== ATP-dependent RNA helicase DDX54 (Ddx54) in Mus musculus ==

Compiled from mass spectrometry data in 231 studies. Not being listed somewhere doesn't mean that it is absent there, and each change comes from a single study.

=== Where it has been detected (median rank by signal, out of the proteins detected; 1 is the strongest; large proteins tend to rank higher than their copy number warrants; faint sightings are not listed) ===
- MH22a cells: rank 470 of 6300 (1 study)
- activated CD4+ T cells: rank 440 of 4600 (2 studies, 430 to 460)
- lung adenocarcinoma cells: rank 720 of 5500 (1 study)
- N9 microglia: rank 860 of 6300 (1 study)
- ML-1 cells: rank 1000 of 7000 (1 study)
- fetal liver HSPCs: rank 810 of 3800 (1 study)
- B16-F10 cells: rank 1300 of 7400 (1 study)
- LLC cells: rank 1100 of 5500 (1 study)
- activated B cells: rank 1400 of 7800 (2 studies, 1100 to 1600)
- BMA3.1A7 cells: rank 1200 of 5500 (1 study)
- J774A.1 cells: rank 1300 of 5900 (1 study)
- NSC-34 cells: rank 1400 of 6300 (1 study)
- lymph node T cells: rank 1500 of 7000 (1 study)
- retinal progenitor cells: rank 1300 of 4700 (1 study)
- gastruloids: rank 1300 of 5000 (1 study)
- cytotoxic T cells: rank 1600 of 6600 (5 studies, 1300 to 2100)
- LM3 cells: rank 1500 of 5800 (1 study)
- embryonic stem cells: rank 1400 of 4900 (24 studies, middle half 1100 to 1700)
- Neuro-2a cells: rank 1700 of 6900 (3 studies, 1200 to 2100)
- ovary: rank 1600 of 5900 (1 study)
- embryo: rank 1600 of 5700 (1 study)
- pluripotent stem cells: rank 1700 of 7000 (1 study)
- blastocyst: rank 1500 of 5100 (2 studies, 1200 to 1800)
- naive CD4+ T cells: rank 1400 of 4200 (2 studies, 1300 to 1500)
- CD8+ T cells: rank 1800 of 6600 (13 studies, middle half 1400 to 2700)
- E0771 cells: rank 1700 of 6000 (1 study)
- MEF cells: rank 1600 of 5100 (1 study)
- head: rank 1700 of 5800 (1 study)
- primary myoblasts: rank 1600 of 5000 (2 studies, 1200 to 2000)
- T cells: rank 1900 of 6800 (2 studies, 1400 to 2400)
- Y1 cells: rank 1400 of 3400 (1 study)
- IMG microglial cells: rank 2100 of 7700 (2 studies)
- posterior presomitic mesoderm: rank 2000 of 7400 (1 study)
- anterior presomitic mesoderm: rank 2100 of 7500 (1 study)
- MutuDC cells: rank 1900 of 6400 (1 study)
- Th17 cells: rank 1600 of 4600 (2 studies, 1200 to 2000)
- RAW264.7 cells: rank 1700 of 5300 (3 studies, 1700 to 2300)
- CGR8 cells: rank 1900 of 6000 (1 study)
- muscle satellite cells: rank 1300 of 2700 (1 study)
- somites: rank 2100 of 7500 (1 study)
- induced regulatory T cells: rank 1500 of 3800 (1 study)
- kidney medullary cells: rank 1600 of 4200 (1 study)
- blood progenitor cells: rank 2300 of 8300 (1 study)
- mIMCD-3 cells: rank 1900 of 5100 (2 studies, 1300 to 2400)
- embryonic fibroblasts: rank 2100 of 6400 (13 studies, middle half 1800 to 2600)
- neuroblastoma tumor: rank 2400 of 8200 (2 studies, 2100 to 2700)
- colon epithelium (Mus musculus with Citrobacter rodentium): rank 2100 of 6300 (1 study)
- immortalized macrophages: rank 2000 of 4900 (1 study)
- Ba/F3 cells: rank 2000 of 4900 (3 studies, 1400 to 2100)
- CD4+ T cells: rank 2400 of 7100 (5 studies, 1400 to 4100)
- spinal cord macrophages: rank 2600 of 8400 (1 study)
- immortalized bone marrow-derived macrophages: rank 2200 of 5700 (2 studies, 1700 to 2800)
- muscle stem cells: rank 2500 of 6900 (1 study)
- C2C12 cells: rank 2400 of 6100 (2 studies, 2200 to 2500)
- NIH-3T3 cells: rank 2200 of 5300 (6 studies, 1200 to 2900)
- BV-2 cells: rank 2500 of 6200 (3 studies, 1800 to 3700)
- neural stem cells: rank 2500 of 6200 (2 studies, 2100 to 2900)
- fibroblasts: rank 2500 of 6400 (2 studies, 2400 to 2600)
- spermatogonia: rank 2400 of 5900 (2 studies, 2000 to 2900)
- γδT17 cells: rank 2500 of 6100 (1 study)
- intestinal organoids: rank 2400 of 5300 (2 studies, 2300 to 2500)
- cortical neurons (Mus musculus with West Nile virus): rank 2400 of 4800 (1 study)
- marginal zone B cells: rank 2400 of 4900 (1 study)
- splenic marginal zone B cells: rank 2400 of 4900 (1 study)
- CLU177 cells: rank 2200 of 4100 (1 study)
- glomerulus: rank 2900 of 7400 (2 studies, 2500 to 3300)
- AML12 cells: rank 2600 of 5800 (2 studies, 2500 to 2700)
- thymus: rank 3100 of 8000 (1 study)
- microglia: rank 3000 of 7000 (3 studies, 1200 to 4200)
- pancreatic cancer organoids: rank 2500 of 5100 (1 study)
- naive CD8+ T cells: rank 2400 of 4700 (2 studies, 1500 to 3400)
- RAW264.7 cells (Mus musculus with Streptococcus suis): rank 1900 of 2800 (1 study)
- B cells: rank 3000 of 7000 (2 studies, 2100 to 3900)
- Hepa 1-6 cells: rank 3200 of 7800 (1 study)
- preCFU-E bone marrow progenitors: rank 2400 of 4400 (1 study)
- B16 cells: rank 2700 of 5600 (1 study)
- colon: rank 3500 of 8800 (3 studies, 2100 to 5400)
- cancer-associated fibroblasts: rank 2800 of 5500 (1 study)
- kidney glomerulus: rank 3600 of 8800 (1 study)
- Th2 cells: rank 3200 of 7200 (2 studies, 2300 to 4100)
- small cell lung cancer cells: rank 2900 of 5700 (1 study)
- pre-B cells: rank 2100 of 3100 (1 study)
- hepatocytes: rank 3300 of 7100 (2 studies, 2300 to 4200)
- bone marrow-derived macrophages: rank 3000 of 6100 (5 studies, 2000 to 3400)
- embryo head: rank 3400 of 7400 (1 study)
- spleen B cells: rank 3000 of 5900 (2 studies, 2600 to 3400)
- testis: rank 3400 of 7200 (1 study)
- Pfa1 cells: rank 2500 of 4100 (1 study)
- spinal cord stem cell cultures: rank 2800 of 4900 (1 study)
- T-cell blasts: rank 2600 of 4100 (1 study)
- bEnd.3 cells: rank 3100 of 5600 (1 study)
- hepatoma cells: rank 3800 of 8600 (1 study)
- hematopoietic progenitor cells: rank 3400 of 6600 (1 study)
- colon epithelial cells: rank 3500 of 6800 (3 studies, 1800 to 3900)
- iKras PDAC cells: rank 3000 of 5100 (1 study)
- cortical astrocytes: rank 3400 of 6500 (1 study)
- neocortex: rank 3100 of 5100 (1 study)
- small intestine epithelium: rank 3000 of 4900 (1 study)
- preMegE bone marrow progenitors: rank 2900 of 4200 (1 study)
- macrophages: rank 3300 of 5500 (2 studies, 3300 to 3400)
- AML cells: rank 3400 of 5600 (1 study)
- pancreas: rank 4000 of 7400 (2 studies, 2700 to 5300)
- spinal cord neural stem cells: rank 3400 of 5400 (1 study)
- tenocytes: rank 3700 of 6200 (1 study)
- cortical neurons: rank 3500 of 5400 (3 studies, 2300 to 3700)
- lung: rank 4600 of 9700 (1 study)
- intestinal epithelial cells: rank 4000 of 7300 (1 study)
- cardiac outflow tract: rank 3700 of 6200 (1 study)
- Hoxb8 progenitor cells: rank 3300 of 4800 (1 study)
- liver: rank 4000 of 7000 (12 studies, middle half 3800 to 4600)
- primary neurons: rank 4900 of 9200 (1 study)
- spermatocytes: rank 4300 of 7000 (1 study)
- spleen: rank 4700 of 8300 (5 studies, 2600 to 5500)
- preosteoclasts: rank 3800 of 5600 (1 study)
- ileum: rank 4200 of 6100 (1 study)
- mast cells: rank 4500 of 6600 (1 study)
- small intestine: rank 4600 of 6900 (1 study)
- MIN6 cells: rank 5100 of 8300 (1 study)
- kidney: rank 5200 of 8700 (2 studies, 3600 to 6800)
- glomeruli: rank 6500 of 9700 (1 study)
- brain: rank 7100 of 11000 (1 study)

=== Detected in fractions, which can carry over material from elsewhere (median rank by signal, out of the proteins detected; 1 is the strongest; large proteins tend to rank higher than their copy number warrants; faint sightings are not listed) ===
- embryonic stem cells, chromatin: rank 280 of 3500 (5 studies, 130 to 340)
- pluripotent stem cells, chromatin: rank 360 of 5600 (1 study)
- C2C12 cells, nucleus: rank 410 of 5800 (1 study)
- early differentiated embryonic stem cells, chromatin: rank 430 of 4200 (1 study)
- epiblast stem cells, chromatin: rank 500 of 4000 (1 study)
- embryonic stem cells, nucleus: rank 670 of 6700 (1 study)
- mesothelial cells, membranes: rank 660 of 6000 (1 study)
- iKras PDAC cells, RNA-bound proteins (OOPS interface): rank 540 of 2200 (1 study)
- embryonic stem cells, mitotic chromosomes: rank 680 of 3100 (1 study)
- forebrain excitatory neurons, nucleus: rank 580 of 2100 (1 study)
- embryonic stem cells, nuclear extract: rank 820 of 3800 (1 study)
- small intestinal epithelial cells, membranes: rank 1200 of 6400 (1 study)
- stem cells, chromatin: rank 1300 of 4600 (1 study)
- mesothelial cells, cytosol: rank 1300 of 4200 (1 study)

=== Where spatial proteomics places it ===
- nucleus, non-chromatin: E14TG2a cells
- nuclear pore complex/nuclear: primary neurons

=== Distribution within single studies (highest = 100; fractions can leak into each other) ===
- blastocyst 100, morula 60, 8-cell embryo 55, late 2-cell embryo 31, down to 4-cell embryo 29
- BV-2 cells 100, microglia 61, cultured microglia 1
- fractions of neural stem cells: nucleus 100, whole 62, cytosol 36

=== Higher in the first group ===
- mouse oocytes and preimplantation embryos; 8-cell embryo vs 4-cell embryo: 1.9× (n=3)
- primary B cells from mouse lymph nodes, activated in culture; LPS + IL-4 stimulation vs naive: 14× (n=3)
- primary B cells from mouse lymph nodes; activated vs naive: 6.5× (n=3)
- CD19+ B cells sorted from lymph nodes of adult C57BL/6 mice; LPS and IL-4 (24 h) vs naive: 5.7× (n=3)
- splenic CD23+ B cells from mice, purified and stimulated in vitro; TLR9 ligand added vs none, in wild-type B cells stimulated with anti-IgM and anti-CD40: 1.3× (n=4)
- B cells purified from lymph nodes of adult C57BL/6 mice; anti-CD40 + IL-4 (40 h) vs naive: 3.1× (n=3)
- B cells purified from lymph nodes of adult C57BL/6 mice; anti-IgM (40 h) vs naive: 4.7× (n=3)
- B cells purified from lymph nodes of adult C57BL/6 mice; anti-IgM + anti-CD40 (40 h) vs naive: 5.5× (n=3)
- B cells purified from lymph nodes of adult C57BL/6 mice; anti-IgM + anti-CD40 + IL-4 (40 h) vs naive: 4.5× (n=3)
- B cells purified from lymph nodes of adult C57BL/6 mice; anti-IgM + IL-4 (40 h) vs naive: 4.1× (n=3)
- blastocysts from C57BL/6J female x PWK/PhJ male mice, cultured in vitro from 8-cell embryos vs full-grown oocytes of C57BL/6J female mice; blastocyst vs full-grown oocyte: quantified only in Blastocyst (n=2)
- primary CD4+ T cells from mice transduced with an empty vector; CD3/CD28 activation for 24 h vs non-stimulated, empty vector: 2× (n=4)
- primary CD4+ T cells from mice transduced with an empty vector; CD3/CD28 activation for 48 h vs non-stimulated, empty vector: 2.4× (n=4)
- CD8+ T cells from wild-type mice; CD3/CD28 stimulation for 48 h vs not stimulated, Foxk1 knockout: 1.9× (n=4)
- EpCAM+ colonic epithelial cells sorted from distal colon of C57BL/6 mice; wild-type C. rodentium-attached cells (6 dpi) vs uninfected: 1.6× (n=3)
- EpCAM+ colonic epithelial cells sorted from distal colon of C57BL/6 mice; CRM12 C. rodentium-attached cells (6 dpi) vs uninfected: 1.8× (n=3)
- mouse embryonic fibroblasts and early iPSC colonies during reprogramming with Yamanaka factors; CYLD-deficient vs wild-type, day 4 of reprogramming: 1.7× (n=3)
- RNA-crosslinked protein interface fraction (OOPS) of mouse iKras pancreatic ductal adenocarcinoma cells; Kras G12D induction (doxycycline 24 h) vs uninduced: 1.8× (n=6)
- immortalized mouse macrophages with CRISPR MARCKS knockout; LPS (24 h) vs untreated, in MARCKS knockout cells: 1.5× (n=3)
- intestinal epithelial cells isolated from the colon of mice; wild-type Citrobacter rodentium infection vs uninfected: 2.3× (n=2)
- liver of mice; liver-specific Lonp1 knockout vs wild type: 1.8× (n=3)
- mouse MBEC4 brain microvascular endothelial cells; low arginine vs normal arginine medium, both with DMSO: 1.6× (n=3)
- mouse embryonic fibroblast (MEF) cells; osmotic stress (sucrose 450 mosm/L, 24 h) vs control medium, both mock transfected: 1.8× (n=5)
- mouse embryonic fibroblast (MEF) cells; osmotic stress (sucrose 450 mosm/L, 24 h) vs control medium, both Bpgm knockdown: 1.8× (n=5)
- naive CD4+ T cells purified from spleens of mice; 24 h activation with anti-CD3/CD28 vs resting, young mice: 6.6× (n=3)
- back skin of adult mice; imiquimod with vehicle gel vs vehicle gel only: 1.5× (n=6)

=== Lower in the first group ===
- primary B cells from mouse lymph nodes; MYCi361 vs untreated, both activated: 1.7× (n=3)
- mouse Ba/F3 cells expressing FLT3-ITD with the insertion in the tyrosine kinase domain; quizartinib (24 h) vs untreated: 1.5× (n=4)
- cultured Kras-driven mouse cancer cells (PMXS vector control line); interferon gamma vs untreated: 1.4× (n=3)
- EpCAM+ colonic epithelial cells sorted from distal colon of C57BL/6 mice; C. rodentium-attached vs non-attached cells, wild-type infection at 6 dpi: 2× (n=3)
- EpCAM+ colonic epithelial cells sorted from distal colon of C57BL/6 mice; C. rodentium-attached vs non-attached cells, CRM12 infection at 6 dpi: 1.5× (n=3)
- cultured dorsal root ganglion explants of adult wild-type mice; oxaliplatin (50 uM, 48 h) vs vehicle: 1.7× (n=4)
- chromatin purified by SPACE from 46C mouse embryonic stem cells; 2i + LIF medium vs serum + LIF medium: 1.5× (n=2)
- mini-gut organoids grown from mouse Lgr5+ intestinal stem cells in Matrigel; differentiated enterocyte-like state (Wnt inhibition with IWP-2) vs crypt-like state (Wnt stimulation with CHIR99021): 3.2× (n=3)
- mini-gut organoids grown in Matrigel from mouse Lgr5+ intestinal stem cells; differentiated (Wnt inhibition, IWP-2) vs crypt-like (Wnt stimulation, CHIR99021): 3.1× (n=3)
- J774.2 mouse macrophage cells; Mycobacterium tuberculosis infection (MOI 5, 24 h) vs uninfected: 2.8× (n=3)
- kidney of C57BL/6J mice; 4 weeks vs 1 week of age: 1.9× (n=10)
- mouse macrophages in culture; Neisseria OMVs (50 µg/mL, 24 h) vs PBS: 1.6× (n=3)
- cultured primary mouse mast cells; IL-4 vs untreated: 1.6× (n=4)
- cultured primary mouse mast cells; IgE and IL-4 vs untreated: 1.7× (n=4)
- primary myoblasts isolated from mouse gastrocnemius muscle and expanded in culture; ERK inhibitor (24 h) vs DMSO: 1.5× (n=3)

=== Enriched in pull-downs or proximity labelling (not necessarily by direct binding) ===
- affinity pull-downs from cultured mouse cells; FUS pull-down vs control pull-down: 4.2× (n=4)
- anti-GFP pull-downs from nuclear extracts of mouse E14 embryonic stem cells; Mta2-GFP pull-down vs untagged control pull-down: 2.3× (n=3, technical repeats)
- anti-FLAG pull-downs from nuclear extracts of mouse E14 embryonic stem cells; Mta3-FLAG pull-down vs untagged control pull-down: quantified only in Mta3 bait (n=3, technical repeats)
- EU-RNA click-chemistry pull-downs from mouse embryonic stem cells; EU-labelled vs no-EU control, 0 h of NANOG degradation: 6.6× (n=3)
- EU-RNA click-chemistry pull-downs from mouse embryonic stem cells; EU-labelled vs no-EU control, 2 h of NANOG degradation: 5.1× (n=3)
- EU-RNA click-chemistry pull-downs from mouse embryonic stem cells; EU-labelled vs no-EU control, 6 h of NANOG degradation: 6.3× (n=3)
- TRAP eluates from hearts of RiboTag mice; HA ribosome pull-down vs control without HA, after transverse aortic constriction: quantified only in TAC HA (n=4)
- nucleic acid affinity pull-downs from lysates of mouse RAW 264.7 macrophages; 5' triphosphate ssRNA vs 5' hydroxyl ssRNA: quantified only in ssRNA-PPP (n=4)
- anti-EED pull-downs from mouse trophoblast stem cells; EED pull-down from wild-type vs Eed knockout cells: quantified only in wild type (n=3)

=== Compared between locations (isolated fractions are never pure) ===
- mouse neural stem cells; nucleus vs whole cell input: 1.6× higher (n=4)
- mouse neural stem cells; nucleus vs cytosol: 2.5× higher (n=4)
- Mus musculus; pDC vs cDC1: 1.8× lower (n=4)
- Mus musculus; pDC vs cDC2: 1.9× lower (n=4)

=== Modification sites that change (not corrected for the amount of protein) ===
- S38 and/or S40 phosphorylation (Q8K4L0): quiescent primary lung fibroblasts from mice, grown to confluence in culture; 32 °C vs 37 °C, both in 350 mOsm/l medium: 1.6× higher (n=2)